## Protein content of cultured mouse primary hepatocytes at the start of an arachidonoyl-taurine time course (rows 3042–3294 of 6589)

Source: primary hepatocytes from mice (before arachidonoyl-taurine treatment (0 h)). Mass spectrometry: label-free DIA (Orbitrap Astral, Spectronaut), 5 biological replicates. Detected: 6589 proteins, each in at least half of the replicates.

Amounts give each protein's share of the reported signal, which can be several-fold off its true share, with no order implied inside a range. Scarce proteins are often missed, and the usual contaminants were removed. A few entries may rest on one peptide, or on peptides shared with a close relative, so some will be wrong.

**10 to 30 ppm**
- Abcb1a ATP-dependent translocase ABCB1 [P21447]
- Ablim3 Actin-binding LIM protein 3 [Q69ZX8]
- Acot7 Cytosolic acyl coenzyme A thioester hydrolase [Q91V12]
- Ago2 Protein argonaute-2 [Q8CJG0]
- Agpat5 1-acyl-sn-glycerol-3-phosphate acyltransferase epsilon [Q9D1E8]
- Agt Angiotensinogen [P11859]
- Ahnak2 AHNAK nucleoprotein 2 [A0A7N9VR94]
- Akr1b1 Aldo-keto reductase family 1 member B1 [P45376]
- Ap3b1 AP-3 complex subunit beta-1 [Q9Z1T1]
- Apeh Acylamino-acid-releasing enzyme [Q8R146]
- Apoc4 Apolipoprotein C-IV [Q61268]
- Arfgef2 Brefeldin A-inhibited guanine nucleotide-exchange protein 2 [A2A5R2]
- Arfip1 Arfaptin-1 [G5E8V9]
- Atp6v1d V-type proton ATPase subunit D [P57746]
- Bag2 BAG family molecular chaperone regulator 2 [Q91YN9]
- Bco2 Carotenoid-cleaving dioxygenase, mitochondrial [Q99NF1]
- Bet1l BET1-like protein [O35153]
- Bgn Biglycan [P28653]
- Bms1 BMS1 homolog, ribosome assembly protein (Yeast) [Q6PGF5]
- C1s1 Complement C1s-1 subcomponent [Q8CG14]
- Cad Multifunctional protein CAD [B2RQC6]
- Capn2 Calpain-2 catalytic subunit [O08529]
- Card19 Caspase recruitment domain-containing protein 19 [Q9D1I2]
- Carhsp1 Calcium-regulated heat stable protein 1 [Q9CR86]
- Cast Calpastatin [P51125]
- Cavin2 Caveolae-associated protein 2 [Q63918]
- Ccl2 C-C motif chemokine 2 [P10148]
- Cd99 CD99 antigen [Q8VCN6]
- Cdipt CDP-diacylglycerol--inositol 3-phosphatidyltransferase [Q8VDP6]
- Chmp1b1/Chmp1b2 Charged multivesicular body protein 1B1 [Q99LU0]
- Cirbp Cold-inducible RNA-binding protein [P60824]
- Clec2d C-type lectin domain family 2 member D [Q91V08]
- Cog6 Conserved oligomeric Golgi complex subunit 6 [Q8R3I3]
- Comtd1 Catechol O-methyltransferase domain-containing protein 1 [Q8BIG7]
- Cops2 COP9 signalosome complex subunit 2 [P61202]
- Cops3 COP9 signalosome complex subunit 3 [O88543]
- Cops8 COP9 signalosome complex subunit 8 [Q8VBV7]
- Cox19 Cytochrome c oxidase assembly protein COX19 [Q8K0C8]
- Cpb2 Carboxypeptidase B2 [Q9JHH6]
- Cpd Carboxypeptidase D [O89001]
- Cpsf4 Cleavage and polyadenylation specificity factor subunit 4 [Q8BQZ5]
- Crnkl1 Crooked neck-like protein 1 [P63154]
- Ctbp1 C-terminal-binding protein 1 [O88712]
- Cyp3a25 Cytochrome P450 3A25 [O09158]
- Cyp7b1 Cytochrome P450 7B1 [Q60991]
- D17h6s53e Uncharacterized protein C6orf47 homolog [Q9Z1R4]
- Daam1 Disheveled-associated activator of morphogenesis 1 [Q8BPM0]
- Dars2 Aspartate--tRNA ligase, mitochondrial [Q8BIP0]
- Daxx Death domain-associated protein 6 [O35613]
- Ddx56 Probable ATP-dependent RNA helicase DDX56 [Q9D0R4]
- Degs1 Sphingolipid delta(4)-desaturase DES1 [O09005]
- Dera Deoxyribose-phosphate aldolase [Q91YP3]
- Dhrs7l Dehydrogenase/reductase 7 like 1 [A0A140LIS8]
- Dnajb6 DnaJ homolog subfamily B member 6 [O54946]
- Dnajc1 DnaJ homolog subfamily C member 1 [Q61712]
- Dnase2 Deoxyribonuclease-2-alpha [P56542]
- Dnmt3a DNA (cytosine-5)-methyltransferase 3A [O88508]
- Dpy30 Protein dpy-30 homolog [Q99LT0]
- Dusp3 Dual specificity protein phosphatase 3 [Q9D7X3]
- Dut Deoxyuridine 5'-triphosphate nucleotidohydrolase [Q9CQ43]
- Ecpas Proteasome adapter and scaffold protein ECM29 [Q6PDI5]
- Eif2b5 Translation initiation factor eIF2B subunit epsilon [Q8CHW4]
- Eif3m Eukaryotic translation initiation factor 3 subunit M [Q99JX4]
- Elovl1 Very long chain fatty acid elongase 1 [Q9JLJ5]
- Endod1 Endonuclease domain-containing 1 protein [Q8C522]
- Enpp3 Ectonucleotide pyrophosphatase/phosphodiesterase family member 3 [Q6DYE8]
- Entpd8 Ectonucleoside triphosphate diphosphohydrolase 8 [Q8K0L2]
- Exosc7 Exosome complex exonuclease RRP42 [Q9D0M0]
- Exosc8 Exosome complex component RRP43 [Q9D753]
- F13b Coagulation factor XIII B chain [Q07968]
- F9 Coagulation factor IX [P16294]
- Fam177a1 Protein FAM177A1 [Q8BR63]
- Fam20b Glycosaminoglycan xylosylkinase [Q8VCS3]
- Fastkd2 FAST kinase domain-containing protein 2, mitochondrial [Q922E6]
- Fitm2 Acyl-coenzyme A diphosphatase FITM2 [P59266]
- Fkbp15 FK506-binding protein 15 [Q6P9Q6]
- Fmnl2 Formin-like protein 2 [A2APV2]
- Fosl1 Fos-related antigen 1 [P48755]
- G6pc1 Glucose-6-phosphatase catalytic subunit 1 [P35576]
- Gabarapl2 Gamma-aminobutyric acid receptor-associated protein-like 2 [P60521]
- Galk1 Galactokinase [Q9R0N0]
- Gas2 Growth arrest-specific protein 2 [P11862]
- Gbp2 Guanylate-binding protein 2 [Q9Z0E6]
- Gchfr GTP cyclohydrolase 1 feedback regulatory protein [P99025]
- Gclm Glutamate--cysteine ligase regulatory subunit [O09172]
- Gnaq Guanine nucleotide-binding protein G(q) subunit alpha [P21279]
- Gne Bifunctional UDP-N-acetylglucosamine 2-epimerase/N-acetylmannosamine kinase [Q91WG8]
- Gnl3 Guanine nucleotide-binding protein-like 3 [Q8CI11]
- Gnpnat1 Glucosamine 6-phosphate N-acetyltransferase [Q9JK38]
- Golga4 Golgin subfamily A member 4 [Q91VW5]
- Gpc4 Glypican-4 [P51655]
- Gprc5c G-protein coupled receptor family C group 5 member C [Q8K3J9]
- Grsf1 G-rich sequence factor 1 [Q8C5Q4]
- Hgsnat Heparan-alpha-glucosaminide N-acetyltransferase [Q3UDW8]
- Hmgn1 Non-histone chromosomal protein HMG-14 [P18608]
- Hsd3b5 NADPH-dependent 3-keto-steroid reductase Hsd3b5 [Q61694]
- Ifi30 Gamma-interferon-inducible lysosomal thiol reductase [Q9ESY9]
- Il1rn Interleukin-1 receptor antagonist protein [P25085]
- Imp4 U3 small nucleolar ribonucleoprotein protein IMP4 [Q8VHZ7]
- Impdh2 Inosine-5'-monophosphate dehydrogenase 2 [P24547]
- Ints1 Integrator complex subunit 1 [Q6P4S8]
- Ipo5 Importin-5 [Q8BKC5]
- Ipo7 Importin-7 [Q9EPL8]
- Iqgap1 Ras GTPase-activating-like protein IQGAP1 [Q9JKF1]
- Itgb3 Integrin beta-3 [O54890]
- Itgb5 Integrin beta-5 [O70309]
- Itpa Inosine triphosphate pyrophosphatase [Q9D892]
- Itsn2 Intersectin-2 [Q9Z0R6]
- Khdrbs3 KH domain-containing, RNA-binding, signal transduction-associated protein 3 [Q9R226]
- Lamtor2 Ragulator complex protein LAMTOR2 [Q9JHS3]
- Larp1b La ribonucleoprotein 1B [F6U5V1]
- Lemd3 Inner nuclear membrane protein Man1 [Q9WU40]
- Lin54 Protein lin-54 homolog [Q571G4]
- Lipt2 Octanoyl-[acyl-carrier-protein]:protein N-octanoyltransferase LIPT2, mitochondrial [Q9D009]
- Macf1 Microtubule-actin cross-linking factor 1, isoforms 1/2/3/4 [Q9QXZ0]
- Manbal Protein MANBAL [Q9D8X0]
- Marcksl1 MARCKS-related protein [P28667]
- Masp1 Mannan-binding lectin serine protease 1 [P98064]
- Mbnl2 Muscleblind-like protein 2 [Q8C181]
- Mcl1 Induced myeloid leukemia cell differentiation protein Mcl-1 homolog [P97287]
- Mff Mitochondrial fission factor [Q6PCP5]
- Micu2 Calcium uptake protein 2, mitochondrial [Q8CD10]
- Mon2 Protein MON2 homolog [Q80TL7]
- Mospd2 Motile sperm domain-containing protein 2 [Q9CWP6]
- Mphosph10 U3 small nucleolar ribonucleoprotein protein MPP10 [Q810V0]
- Mpv17l2 Mpv17-like protein 2 [Q8VIK2]
- Mrpl4 Large ribosomal subunit protein uL4m [Q9DCU6]
- Mrpl48 Large ribosomal subunit protein mL48 [Q8JZS9]
- Mta3 Metastasis-associated protein MTA3 [Q924K8]
- Nckap1 Nck-associated protein 1 [P28660]
- Ndc1 Nucleoporin NDC1 [Q8VCB1]
- Ndufa1 NADH dehydrogenase [ubiquinone] 1 alpha subcomplex subunit 1 [O35683]
- Nipbl Nipped-B-like protein [Q6KCD5]
- Nkapd1 NKAP domain containing 1 [E9PUQ3]
- Noc2l Nucleolar complex protein 2 homolog [Q9WV70]
- Noc3l Nucleolar complex protein 3 homolog [Q8VI84]
- Nol6 Nucleolar protein 6 [Q8R5K4]
- Nol9 Polynucleotide 5'-hydroxyl-kinase NOL9 [Q3TZX8]
- Npepl1 Probable aminopeptidase NPEPL1 [Q6NSR8]
- Npepps Puromycin-sensitive aminopeptidase [Q11011]
- Nqo1 NAD(P)H dehydrogenase [quinone] 1 [Q64669]
- Nucks1 Nuclear ubiquitous casein and cyclin-dependent kinase substrate 1 [Q80XU3]
- Nup37 Nucleoporin Nup37 [Q9CWU9]
- Nup58 Nucleoporin p58/p45 [Q8R332]
- Oplah 5-oxoprolinase [Q8K010]
- Osbp Oxysterol-binding protein 1 [Q3B7Z2]
- Oxsr1 Serine/threonine-protein kinase OSR1 [Q6P9R2]
- Pak1ip1 p21-activated protein kinase-interacting protein 1 [Q9DCE5]
- Pak4 Serine/threonine-protein kinase PAK 4 [Q8BTW9]
- Parp12 Protein mono-ADP-ribosyltransferase PARP12 [Q8BZ20]
- Paxbp1 PAX3- and PAX7-binding protein 1 [P58501]
- Pcdh1 Protocadherin 1 [Q8CFX3]
- Pcmt1 Protein-L-isoaspartate(D-aspartate) O-methyltransferase [P23506]
- Pcnp PEST proteolytic signal-containing nuclear protein [Q6P8I4]
- Pctp Phosphatidylcholine transfer protein [P53808]
- Pdap1 28 kDa heat- and acid-stable phosphoprotein [Q3UHX2]
- Pgap1 GPI inositol-deacylase [Q3UUQ7]
- Plpp1 Phospholipid phosphatase 1 [Q61469]
- Plscr3 Phospholipid scramblase 3 [Q9JIZ9]
- Pnkp Bifunctional polynucleotide phosphatase/kinase [Q9JLV6]
- Pnpla7 Patatin-like phospholipase domain-containing protein 7 [A2AJ88]
- Polr1a DNA-directed RNA polymerase I subunit RPA1 [O35134]
- Polr1b DNA-directed RNA polymerase I subunit RPA2 [P70700]
- Ppfibp2 Liprin-beta-2 [O35711]
- Ppie Peptidyl-prolyl cis-trans isomerase E [Q9QZH3]
- Ppp1cc Serine/threonine-protein phosphatase PP1-gamma catalytic subunit [P63087]
- Ppp4r2 Serine/threonine-protein phosphatase 4 regulatory subunit 2 [Q0VGB7]
- Prkab1 5'-AMP-activated protein kinase subunit beta-1 [Q9R078]
- Prps1l1 ribose-phosphate diphosphokinase [Q8C5R8]
- Psmb5 Proteasome subunit beta type-5 [O55234]
- Psmd6 26S proteasome non-ATPase regulatory subunit 6 [Q99JI4]
- Ptcd2 Pentatricopeptide repeat-containing protein 2, mitochondrial [Q8R3K3]
- Ptgs1 Prostaglandin G/H synthase 1 [P22437]
- Pus1 Pseudouridylate synthase 1 homolog [Q9WU56]
- Pusl1 tRNA pseudouridine synthase-like 1 [A2ADA5]
- Q5EBG8 Uncharacterized protein C1orf50 homolog
- Rad50 DNA repair protein RAD50 [P70388]
- Rbfox2 RNA binding protein fox-1 homolog 2 [Q8BP71]
- Rbm22 Pre-mRNA-splicing factor RBM22 [Q8BHS3]
- Rbm4b RNA-binding protein 4B [Q8VE92]
- Rcn1 Reticulocalbin-1 [Q05186]
- Rcn2 Reticulocalbin-2 [Q8BP92]
- Rcn3 Reticulocalbin-3 [Q8BH97]
- Riox1 Ribosomal oxygenase 1 [Q9JJF3]
- Riox2 Ribosomal oxygenase 2 [Q8CD15]
- Rock2 Rho-associated protein kinase 2 [P70336]
- Rps19bp1 Active regulator of SIRT1 [Q8C6B9]
- Rrp12 RRP12-like protein [Q6P5B0]
- Rrp1b Ribosomal RNA processing protein 1 homolog B [Q91YK2]
- Sars1 Serine--tRNA ligase, cytoplasmic [P26638]
- Seh1l Nucleoporin SEH1 [Q8R2U0]
- Selenok Selenoprotein K [Q9JLJ1]
- Selenot Thioredoxin reductase-like selenoprotein T [P62342]
- Septin10 Septin-10 [Q8C650]
- Serpinb6 Serpin B6 [Q60854]
- Sidt2 SID1 transmembrane family member 2 [Q8CIF6]
- Sirt2 NAD-dependent protein deacetylase sirtuin-2 [Q8VDQ8]
- Slc17a3 [G3UWD9]
- Slc17a4 Probable small intestine urate exporter [Q5NCM1]
- Slc2a9 Solute carrier family 2, facilitated glucose transporter member 9 [Q3T9X0]
- Slc30a9 Proton-coupled zinc antiporter SLC30A9, mitochondrial [Q5IRJ6]
- Slc35a1 CMP-sialic acid transporter [Q61420]
- Slc35a3 UDP-N-acetylglucosamine transporter [Q8R1T4]
- Slc35e1 Solute carrier family 35 member E1 [Q8CD26]
- Slc38a10 Solute carrier family 38 member 10 [Q5I012]
- Slc44a1 Choline transporter-like protein 1 [Q6X893]
- Smarca4 SWI/SNF-related matrix-associated actin-dependent regulator of chromatin subfamily A member 4 [Q3TKT4]
- Snx12 Sorting nexin-12 [O70493]
- Snx6 Sorting nexin-6 [Q6P8X1]
- Spata31e4 Predicted gene, EG667693 [B7ZWJ3]
- Sppl2a Signal peptide peptidase-like 2A [Q9JJF9]
- Sptlc2 Serine palmitoyltransferase 2 [P97363]
- Srp19 Signal recognition particle 19 kDa protein [Q9D7A6]
- Ssu72 RNA polymerase II subunit A C-terminal domain phosphatase SSU72 [Q9CY97]
- Stam Signal transducing adapter molecule 1 [P70297]
- Stam2 Signal transducing adapter molecule 2 [O88811]
- Stau1 Double-stranded RNA-binding protein Staufen homolog 1 [Q9Z108]
- Stk36 Serine/threonine-protein kinase 36 [Q69ZM6]
- Stra6l Stimulated by retinoic acid gene 6 protein-like [Q9DBN1]
- Sub1 Activated RNA polymerase II transcriptional coactivator p15 [P11031]
- Supt5h Transcription elongation factor SPT5 [O55201]
- Supt6h Transcription elongation factor SPT6 [Q62383]
- Sys1 Protein SYS1 homolog [Q78S06]
- Taok3 Serine/threonine-protein kinase TAO3 [Q8BYC6]
- Tbl1xr1 F-box-like/WD repeat-containing protein TBL1XR1 [Q8BHJ5]
- Tfb1m Dimethyladenosine transferase 1, mitochondrial [Q8JZM0]
- Tmed1 Transmembrane emp24 domain-containing protein 1 [Q3V009]
- Tmem150a Transmembrane protein 150A [Q91WN2]
- Tmem230 Transmembrane protein 230 [Q8CIB6]
- Tmem87b Transmembrane protein 87B [Q8BKU8]
- Tsr1 Pre-rRNA-processing protein TSR1 homolog [Q5SWD9]
- Ttc7a Tetratricopeptide repeat protein 7A [Q8BGB2]
- Tysnd1 Peroxisomal leader peptide-processing protease [Q9DBA6]
- Tyw1 S-adenosyl-L-methionine-dependent tRNA 4-demethylwyosine synthase TYW1 [Q8BJM7]
- Ubac2 Ubiquitin-associated domain-containing protein 2 [Q8R1K1]
- Ubl5 Ubiquitin-like protein 5 [Q9EPV8]
- Uchl5 Ubiquitin carboxyl-terminal hydrolase isozyme L5 [Q9WUP7]
- Ugt2b37 UDP-glucuronosyltransferase [Q8VCN3]
- Usp18 Ubl carboxyl-terminal hydrolase 18 [Q9WTV6]
- Usp7 Ubiquitin carboxyl-terminal hydrolase 7 [Q6A4J8]
- Vps45 Vacuolar protein sorting-associated protein 45 [P97390]
- Vrk1 Serine/threonine-protein kinase VRK1 [Q80X41]
- Wapl Wings apart-like protein homolog [Q65Z40]
- Washc2 WASH complex subunit 2 [Q6PGL7]
- Wdr11 WD repeat-containing protein 11 [Q8K1X1]
- Wdr26 WD repeat-containing protein 26 [Q8C6G8]
- Wdr3 WD repeat-containing protein 3 [Q8BHB4]
- Wdr33 pre-mRNA 3' end processing protein WDR33 [Q8K4P0]
- Wdr81 WD repeat-containing protein 81 [Q5ND34]
- Zbtb43 Zinc finger and BTB domain-containing protein 43 [Q9DAI4]
- Zbtb7a Zinc finger and BTB domain-containing protein 7A [O88939]
- Zhx2 Zinc fingers and homeoboxes protein 2 [Q8C0C0]
- Znf592 Zinc finger protein 592 [Q8BHZ4]